# ZMO0269 (Uncharacterized protein), Zymomonas mobilis

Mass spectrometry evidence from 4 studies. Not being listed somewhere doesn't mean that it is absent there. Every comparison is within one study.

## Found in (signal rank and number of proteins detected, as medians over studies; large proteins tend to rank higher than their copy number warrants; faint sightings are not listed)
  cultured cells — rank 950 of 1500 (2 studies, 930 to 960)

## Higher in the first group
  6 h vs first sample during ammonium-limited shift to N2 fixation, in anaerobic minimal-medium cultures of Zymomonas mobilis ZM4 grown on glucose: 1.5x (n=3)
  50% hydrolysate vs minimal medium, in Zymomonas mobilis ZM4 cultures grown anaerobically: 2.8x (n=3)
  100% hydrolysate vs minimal medium, in Zymomonas mobilis ZM4 cultures grown anaerobically: 3.1x (n=3)

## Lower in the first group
  cellobiose-adapted growth vs glucose growth, in extracellular fraction (culture supernatant) of Zymomonas mobilis ZM4 expressing Caulobacter crescentus glycosyl hydrolase GH3: 3.7x (n=3)